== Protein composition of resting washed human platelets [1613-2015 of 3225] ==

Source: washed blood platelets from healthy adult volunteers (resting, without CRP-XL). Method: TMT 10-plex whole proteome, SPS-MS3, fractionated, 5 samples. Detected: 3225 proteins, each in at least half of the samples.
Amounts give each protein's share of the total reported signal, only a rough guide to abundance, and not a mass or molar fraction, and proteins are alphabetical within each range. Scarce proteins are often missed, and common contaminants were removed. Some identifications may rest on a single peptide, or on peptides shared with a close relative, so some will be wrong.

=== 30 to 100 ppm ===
symbol	name
ACOT13	Acyl-coenzyme A thioesterase 13
ANKRD13A	Ankyrin repeat domain-containing protein 13A
ARL1	ADP-ribosylation factor-like protein 1
ATP6V1H	V-type proton ATPase subunit H
BASP1	Brain acid soluble protein 1
BCL2L1	Bcl-2-like protein 1
C2CD2L	Phospholipid transfer protein C2CD2L
CCNY	Cyclin-Y
CIRBP	Cold-inducible RNA-binding protein
CLCN3	H(+)/Cl(-) exchange transporter 3
CMTM6	CKLF-like MARVEL transmembrane domain-containing protein 6
CTSC	Dipeptidyl peptidase 1
CYC1	Cytochrome c1, heme protein, mitochondrial
CYTH2	Cytohesin-2
DDB1	DNA damage-binding protein 1
DLAT	Dihydrolipoyllysine-residue acetyltransferase component of pyruvate dehydrogenase complex, mitochondrial
DPP7	Dipeptidyl peptidase 2
ECM1	Extracellular matrix protein 1
EDC4	Enhancer of mRNA-decapping protein 4
EFR3A	Protein EFR3 homolog A
ERGIC1	Endoplasmic reticulum-Golgi intermediate compartment protein 1
ETF1	Eukaryotic peptide chain release factor subunit 1
FAM120A	Constitutive coactivator of PPAR-gamma-like protein 1
FIBP	Acidic fibroblast growth factor intracellular-binding protein
FNBP1L	Formin-binding protein 1-like
G3BP2	Ras GTPase-activating protein-binding protein 2
GBF1	Golgi-specific brefeldin A-resistance guanine nucleotide exchange factor 1
GCN1	Stalled ribosome sensor GCN1
GCSAML	Germinal center-associated signaling and motility-like protein
GLIPR2	Golgi-associated plant pathogenesis-related protein 1
GLTP	Glycolipid transfer protein
GMIP	GEM-interacting protein
GNPAT	Dihydroxyacetone phosphate acyltransferase
GRK2	Beta-adrenergic receptor kinase 1
HBD	Hemoglobin subunit delta
HBS1L	HBS1-like protein
IDH3G	Isocitrate dehydrogenase [NAD] subunit gamma, mitochondrial
IFI35	Interferon-induced 35 kDa protein
ITPRID2	Protein ITPRID2
ITSN2	Intersectin-2
LAMC1	Laminin subunit gamma-1
LIMD1	LIM domain-containing protein 1
MAP1A	Microtubule-associated protein 1A
MBP	Myelin basic protein
MICOS13	MICOS complex subunit MIC13
MTCH2	Mitochondrial carrier homolog 2
NDUFV1	NADH dehydrogenase [ubiquinone] flavoprotein 1, mitochondrial
OXR1	Oxidation resistance protein 1
P3H1	Prolyl 3-hydroxylase 1
PAWR	PRKC apoptosis WT1 regulator protein
PEF1	Peflin
PMPCB	Mitochondrial-processing peptidase subunit beta
PRTFDC1	Phosphoribosyltransferase domain-containing protein 1
PSMB3	Proteasome subunit beta type-3
QSOX1	Sulfhydryl oxidase 1
RELCH	RAB11-binding protein RELCH
RHOC	Rho-related GTP-binding protein RhoC
RPE	Ribulose-phosphate 3-epimerase
RPLP0	Large ribosomal subunit protein uL10
SELENOF	Selenoprotein F
SELENOP	Selenoprotein P
SFT2D2	Vesicle transport protein SFT2B
SKP1	S-phase kinase-associated protein 1
SNX17	Sorting nexin-17
SPTA1	Spectrin alpha chain, erythrocytic 1
SPTLC1	Serine palmitoyltransferase 1
SUGT1	Protein SGT1 homolog
SURF4	Surfeit locus protein 4
SYAP1	Synapse-associated protein 1
TFAM	Transcription factor A, mitochondrial
TLN2	Talin-2
TMBIM1	Protein lifeguard 3
TMED5	Transmembrane emp24 domain-containing protein 5
TNFAIP8	Tumor necrosis factor alpha-induced protein 8
TRAF6	TNF receptor-associated factor 6
TSC22D3	TSC22 domain family protein 3
TSPAN33	Tetraspanin-33
TXN	Thioredoxin
UCHL5	Ubiquitin carboxyl-terminal hydrolase isozyme L5
USP4	Ubiquitin carboxyl-terminal hydrolase 4
VAC14	Protein VAC14 homolog
VPS11	Vacuolar protein sorting-associated protein 11 homolog
ZC3HAV1	Zinc finger CCCH-type antiviral protein 1

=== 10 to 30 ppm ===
gene_name	description
ABCB7	Iron-sulfur clusters transporter ABCB7, mitochondrial
ABI2	Abl interactor 2
ACAA2	3-ketoacyl-CoA thiolase, mitochondrial
ACOT8	Acyl-coenzyme A thioesterase 8
ACSL3	Fatty acid CoA ligase Acsl3
ACYP1	Acylphosphatase-1
ADAMDEC1	ADAM DEC1
AFM	Afamin
AGL	Glycogen debranching enzyme
AHCYL1	S-adenosylhomocysteine hydrolase-like protein 1
AIF1	Allograft inflammatory factor 1
AIMP2	Aminoacyl tRNA synthase complex-interacting multifunctional protein 2
ALG1	Chitobiosyldiphosphodolichol beta-mannosyltransferase
ALG10	Dol-P-Glc:Glc(2)Man(9)GlcNAc(2)-PP-Dol alpha-1,2-glucosyltransferase
ANKFY1	Rabankyrin-5
ANKMY2	Ankyrin repeat and MYND domain-containing protein 2
ANKRD28	Serine/threonine-protein phosphatase 6 regulatory ankyrin repeat subunit A
ANP32A	Acidic leucine-rich nuclear phosphoprotein 32 family member A
ANXA6	Annexin A6
AP1G2	AP-1 complex subunit gamma-like 2
APEH	Acylamino-acid-releasing enzyme
ARFGAP1	ADP-ribosylation factor GTPase-activating protein 1
ARHGAP21	Rho GTPase-activating protein 21
ARL3	ADP-ribosylation factor-like protein 3
ARPC5L	Actin-related protein 2/3 complex subunit 5-like protein
ASMTL	Probable bifunctional dTTP/UTP pyrophosphatase/methyltransferase protein
ATG16L1	Autophagy-related protein 16-1
ATP11B	Phospholipid-transporting ATPase IF
ATP13A1	Endoplasmic reticulum transmembrane helix translocase
BABAM1	BRISC and BRCA1-A complex member 1
BANF1	Barrier-to-autointegration factor
BCKDK	Branched-chain alpha-ketoacid dehydrogenase kinase
BCL2L13	Bcl-2-like protein 13
BPNT2	Golgi-resident adenosine 3',5'-bisphosphate 3'-phosphatase
C8B	Complement component C8 beta chain
C9	Complement component C9
CARS2	Probable cysteine--tRNA ligase, mitochondrial
CASP4	Caspase-4
CC2D1B	Coiled-coil and C2 domain-containing protein 1B
CCDC22	Coiled-coil domain-containing protein 22
CCDC43	Coiled-coil domain-containing protein 43
CCDC93	Coiled-coil domain-containing protein 93
CCDC9B	Coiled-coil domain-containing protein 9B
CDK5RAP3	CDK5 regulatory subunit-associated protein 3
CDKN2D	Cyclin-dependent kinase 4 inhibitor D
CELF2	CUGBP Elav-like family member 2
CEP41	Centrosomal protein of 41 kDa
CERT1	Ceramide transfer protein
CFL2	Cofilin-2
CHMP1B	Charged multivesicular body protein 1b
CHMP6	Charged multivesicular body protein 6
CISD2	CDGSH iron-sulfur domain-containing protein 2
CLCC1	Chloride channel CLIC-like protein 1
CLDN3	Claudin-3
CLPP	ATP-dependent Clp protease proteolytic subunit, mitochondrial
CNOT1	CCR4-NOT transcription complex subunit 1
COA3	Cytochrome c oxidase assembly factor 3 homolog, mitochondrial
COG2	Conserved oligomeric Golgi complex subunit 2
COG4	Conserved oligomeric Golgi complex subunit 4
COPS7A	COP9 signalosome complex subunit 7a
COX6C	Cytochrome c oxidase subunit 6C
CPNE1	Copine-1
CRELD1	Protein disulfide isomerase CRELD1
CRK	Adapter molecule crk
CSDE1	Cold shock domain-containing protein E1
CTBP1	C-terminal-binding protein 1
CTDSPL	CTD small phosphatase-like protein
CTPS2	CTP synthase 2
CYB5B	Cytochrome b5 type B
DAP3	Small ribosomal subunit protein mS29
DCTN6	Dynactin subunit 6
DDAH2	Putative hydrolase DDAH2
DDRGK1	DDRGK domain-containing protein 1
DDX3X	ATP-dependent RNA helicase DDX3X
DGLUCY	D-glutamate cyclase, mitochondrial
DHRS4	Dehydrogenase/reductase SDR family member 4
DIABLO	Diablo IAP-binding mitochondrial protein
DNAJA2	DnaJ homolog subfamily A member 2
DNAJB6	DnaJ homolog subfamily B member 6
DNAJC10	DnaJ homolog subfamily C member 10
DOCK7	Dedicator of cytokinesis protein 7
DPM1	Dolichol-phosphate mannosyltransferase subunit 1
DRG2	Developmentally-regulated GTP-binding protein 2
DUSP22	Dual specificity protein phosphatase 22
DUT	Deoxyuridine 5'-triphosphate nucleotidohydrolase, mitochondrial
DYNLL1	Dynein light chain 1, cytoplasmic
DYNLL2	Dynein light chain 2, cytoplasmic
DYNLRB1	Dynein light chain roadblock-type 1
EEF1E1	Eukaryotic translation elongation factor 1 epsilon-1
EHHADH	Peroxisomal bifunctional enzyme
EIF2B2	Translation initiation factor eIF2B subunit beta
EIF2B5	Translation initiation factor eIF2B subunit epsilon
EIF3I	Eukaryotic translation initiation factor 3 subunit I
EMC7	Endoplasmic reticulum membrane protein complex subunit 7
EML2	Echinoderm microtubule-associated protein-like 2
EML4	Echinoderm microtubule-associated protein-like 4
ERC1	ELKS/Rab6-interacting/CAST family member 1
ETHE1	Persulfide dioxygenase ETHE1, mitochondrial
EXOC3L4	Exocyst complex component 3-like protein 4
EXOC6B	Exocyst complex component 6B
F8A1	40-kDa huntingtin-associated protein
FADD	FAS-associated death domain protein
FARSA	Phenylalanine--tRNA ligase alpha subunit
FCGR2A	Low affinity immunoglobulin gamma Fc region receptor II-a
FERMT2	Fermitin family homolog 2
FKBP2	Peptidyl-prolyl cis-trans isomerase FKBP2
FNTA	Protein farnesyltransferase/geranylgeranyltransferase type-1 subunit alpha
FYCO1	FYVE and coiled-coil domain-containing protein 1
GABARAPL2	Gamma-aminobutyric acid receptor-associated protein-like 2
GALNT2	Polypeptide N-acetylgalactosaminyltransferase 2
GIPC3	PDZ domain-containing protein GIPC3
GMPR2	GMP reductase 2
GNAI3	Guanine nucleotide-binding protein G(i) subunit alpha-3
GNB5	Guanine nucleotide-binding protein subunit beta-5
GNS	N-acetylglucosamine-6-sulfatase
GOLGA3	Golgin subfamily A member 3
GOLPH3	Golgi phosphoprotein 3
GOLT1B	Vesicle transport protein GOT1B
GOSR2	Golgi SNAP receptor complex member 2
GPSM3	G-protein-signaling modulator 3
GRK5	G protein-coupled receptor kinase 5
GRPEL1	GrpE protein homolog 1, mitochondrial
GTPBP1	GTP-binding protein 1
GUK1	Guanylate kinase
GYS1	Glycogen [starch] synthase, muscle
HEATR5A	HEAT repeat-containing protein 5A
HEATR5B	HEAT repeat-containing protein 5B
HEXB	Beta-hexosaminidase subunit beta
HIBCH	3-hydroxyisobutyryl-CoA hydrolase, mitochondrial
HMGB1	High mobility group protein B1
HNRNPF	Heterogeneous nuclear ribonucleoprotein F
HPS1	BLOC-3 complex member HPS1
HS1BP3	HCLS1-binding protein 3
HSDL1	Inactive hydroxysteroid dehydrogenase-like protein 1
HSPA1L	Heat shock 70 kDa protein 1-like
IARS1	Isoleucine--tRNA ligase, cytoplasmic
IGFALS	Insulin-like growth factor-binding protein complex acid labile subunit
ILVBL	2-hydroxyacyl-CoA lyase 2
INPP5K	Inositol polyphosphate 5-phosphatase K
ITGA5	Integrin alpha-5
ITPA	Inosine triphosphate pyrophosphatase
KLKB1	Plasma kallikrein
LARP1	La-related protein 1
LMAN2	Vesicular integral-membrane protein VIP36
LNPK	Endoplasmic reticulum junction formation protein lunapark
LRCH4	Leucine-rich repeat and calponin homology domain-containing protein 4
LRRC32	Transforming growth factor beta activator LRRC32
LRRC40	Leucine-rich repeat-containing protein 40
LSM2	U6 snRNA-associated Sm-like protein LSm2
LSM7	U6 snRNA-associated Sm-like protein LSm7
LSS	Lanosterol synthase
LYPLAL1	Lysophospholipase-like protein 1
MAN2A2	Alpha-mannosidase 2x
MAP4K5	Mitogen-activated protein kinase kinase kinase kinase 5
MAPK3	Mitogen-activated protein kinase 3
MBNL1	Muscleblind-like protein 1
MCCC2	Methylcrotonoyl-CoA carboxylase beta chain, mitochondrial
ME1	NADP-dependent malic enzyme
METAP2	Methionine aminopeptidase 2
MICALL2	MICAL-like protein 2
MMS19	MMS19 nucleotide excision repair protein homolog
MOB2	MOB kinase activator 2
MON2	Protein MON2 homolog
MPP7	MAGUK p55 subfamily member 7
MRPL12	Large ribosomal subunit protein bL12m
MTHFS	5-formyltetrahydrofolate cyclo-ligase
MTX1	Metaxin-1
MVD	Diphosphomevalonate decarboxylase
MYO1G	Unconventional myosin-Ig
NAA10	N-alpha-acetyltransferase 10
NAA50	N-alpha-acetyltransferase 50
NADSYN1	Glutamine-dependent NAD(+) synthetase
NAMPT	Nicotinamide phosphoribosyltransferase
NCEH1	Neutral cholesterol ester hydrolase 1
NCLN	BOS complex subunit NCLN
NCOA7	Nuclear receptor coactivator 7
NDUFA10	NADH dehydrogenase [ubiquinone] 1 alpha subcomplex subunit 10, mitochondrial
NDUFA7	NADH dehydrogenase [ubiquinone] 1 alpha subcomplex subunit 7
NDUFB5	NADH dehydrogenase [ubiquinone] 1 beta subcomplex subunit 5, mitochondrial
NDUFB9	NADH dehydrogenase [ubiquinone] 1 beta subcomplex subunit 9
NDUFS7	NADH dehydrogenase [ubiquinone] iron-sulfur protein 7, mitochondrial
NDUFS8	NADH dehydrogenase [ubiquinone] iron-sulfur protein 8, mitochondrial
NDUFV2	NADH dehydrogenase [ubiquinone] flavoprotein 2, mitochondrial
NGLY1	Peptide-N(4)-(N-acetyl-beta-glucosaminyl)asparagine amidase
NOMO1	BOS complex subunit NOMO1
NUTF2	Nuclear transport factor 2
OTULIN	Ubiquitin thioesterase otulin
PDCD5	Programmed cell death protein 5
PDGFB	Platelet-derived growth factor subunit B
PDGFD	Platelet-derived growth factor D
PDPK1	3-phosphoinositide-dependent protein kinase 1
PDZD8	PDZ domain-containing protein 8
PEA15	Astrocytic phosphoprotein PEA-15
PGAM5	Serine/threonine-protein phosphatase PGAM5, mitochondrial
PGRMC2	Membrane-associated progesterone receptor component 2
PIK3R2	Phosphatidylinositol 3-kinase regulatory subunit beta
PIK3R6	Phosphoinositide 3-kinase regulatory subunit 6
PLGRKT	Plasminogen receptor (KT)
PLOD3	Multifunctional procollagen lysine hydroxylase and glycosyltransferase LH3
PNKD	Probable thioesterase PNKD
PNPLA6	Patatin-like phospholipase domain-containing protein 6
PNPT1	Polyribonucleotide nucleotidyltransferase 1, mitochondrial
PPA1	Inorganic pyrophosphatase
PPM1L	Protein phosphatase 1L
PPP1R14A	Protein phosphatase 1 regulatory subunit 14A
PRAF2	PRA1 family protein 2
PRRC2C	Protein PRRC2C
PSMB4	Proteasome subunit beta type-4
PSMB7	Proteasome subunit beta type-7
PSMB8	Proteasome subunit beta type-8
PSMF1	Proteasome inhibitor PI31 subunit
PTMS	Parathymosin
PTP4A2	Protein tyrosine phosphatase type IVA 2
PTPA	Serine/threonine-protein phosphatase 2A activator
PTPN7	Tyrosine-protein phosphatase non-receptor type 7
PURB	Transcriptional regulator protein Pur-beta
RAB22A	Ras-related protein Rab-22A
RAB27A	Ras-related protein Rab-27A
RAB3C	Ras-related protein Rab-3C
RAB4A	Ras-related protein Rab-4A
RABL6	Rab-like protein 6
RAE1	mRNA export factor RAE1
RAPGEF2	Rap guanine nucleotide exchange factor 2
RBPMS2	RNA-binding protein with multiple splicing 2
RCN2	Reticulocalbin-2
REPS1	RalBP1-associated Eps domain-containing protein 1
REPS2	RalBP1-associated Eps domain-containing protein 2
RFLNB	Refilin-B
RFTN1	Raftlin
RGL2	Ral guanine nucleotide dissociation stimulator-like 2
RIC8A	Chaperone Ric-8A
RILP	Rab-interacting lysosomal protein
RIMOC1	RAB7A-interacting MON1-CCZ1 complex subunit 1
RINL	Ras and Rab interactor-like protein
RIPK1	Receptor-interacting serine/threonine-protein kinase 1
RIT1	GTP-binding protein Rit1
RMDN3	Regulator of microtubule dynamics protein 3
RNASEL	2-5A-dependent ribonuclease
RNF11	RING finger protein 11
RNF213	E3 ubiquitin-protein ligase RNF213
RO60	RNA-binding protein RO60
RPSA	Small ribosomal subunit protein uS2
SAMD14	Sterile alpha motif domain-containing protein 14
SEC16A	Protein transport protein Sec16A
SEC62	Translocation protein SEC62
SERBP1	SERPINE1 mRNA-binding protein 1
SESTD1	SEC14 domain and spectrin repeat-containing protein 1
SIDT1	SID1 transmembrane family member 1
SLC16A7	Monocarboxylate transporter 2
SLC4A2	Anion exchange protein 2
SNF8	Vacuolar-sorting protein SNF8
SNX4	Sorting nexin-4
SNX8	Sorting nexin-8
SORT1	Sortilin
SOS2	Son of sevenless homolog 2
SPART	Spartin
SPN	Leukosialin
SRPRA	Signal recognition particle receptor subunit alpha
SSH3	Protein phosphatase Slingshot homolog 3
SSR1	Translocon-associated protein subunit alpha
ST3GAL6	Type 2 lactosamine alpha-2,3-sialyltransferase
STEAP3	Metalloreductase STEAP3
STRIP2	Striatin-interacting protein 2
STX17	Syntaxin-17
STX8	Syntaxin-8
SVIP	Small VCP/p97-interacting protein
TAPT1	Transmembrane anterior posterior transformation protein 1 homolog
TBC1D22A	TBC1 domain family member 22A
TBRG4	FAST kinase domain-containing protein 4
TBXA2R	Thromboxane A2 receptor
TECR	Very-long-chain enoyl-CoA reductase
TEX2	Testis-expressed protein 2
TFRC	Transferrin receptor protein 1
TIPRL	TIP41-like protein
TM6SF1	Transmembrane 6 superfamily member 1
TMA7	Translation machinery-associated protein 7
TMEM263	Transmembrane protein 263
TMEM33	Transmembrane protein 33
TMEM9	Proton-transporting V-type ATPase complex assembly regulator TMEM9
TMX3	Protein disulfide-isomerase TMX3
TOMM22	Mitochondrial import receptor subunit TOM22 homolog
TOMM34	Mitochondrial import receptor subunit TOM34
TOMM40	Mitochondrial import receptor subunit TOM40 homolog
TOR1A	Torsin-1A
TPD52	Tumor protein D52
TPST2	Protein-tyrosine sulfotransferase 2
TRAP1	Heat shock protein 75 kDa, mitochondrial
TRAPPC11	Trafficking protein particle complex subunit 11
TRAPPC6B	Trafficking protein particle complex subunit 6B
TRAPPC8	Trafficking protein particle complex subunit 8
TSNAX	Translin-associated protein X
TTC7B	Tetratricopeptide repeat protein 7B
TTLL12	Tubulin--tyrosine ligase-like protein 12
TUBAL3	Tubulin alpha chain-like 3
TUBGCP2	Gamma-tubulin complex component 2
TUBGCP3	Gamma-tubulin complex component 3
UBB	Polyubiquitin-B
UBE2L6	Ubiquitin/ISG15-conjugating enzyme E2 L6
UBL4A	Ubiquitin-like protein 4A
UBQLN1	Ubiquilin-1
UBR1	E3 ubiquitin-protein ligase UBR1
UBXN1	UBX domain-containing protein 1
UFD1	Ubiquitin recognition factor in ER-associated degradation protein 1
UFM1	Ubiquitin-fold modifier 1
ULK3	Serine/threonine-protein kinase ULK3
UPF1	Regulator of nonsense transcripts 1
UROD	Uroporphyrinogen decarboxylase
USP7	Ubiquitin carboxyl-terminal hydrolase 7
VAMP3	Vesicle-associated membrane protein 3
VCPIP1	Deubiquitinating protein VCPIP1
VPS18	Vacuolar protein sorting-associated protein 18 homolog
VPS33A	Vacuolar protein sorting-associated protein 33A
VPS36	Vacuolar protein-sorting-associated protein 36
VPS53	Vacuolar protein sorting-associated protein 53 homolog
WASF1	Actin-binding protein WASF1
WDFY1	WD repeat and FYVE domain-containing protein 1
XIRP2	Xin actin-binding repeat-containing protein 2
XPOT	Exportin-T
YOD1	Ubiquitin thioesterase OTU1
ZC3HAV1L	Zinc finger CCCH-type antiviral protein 1-like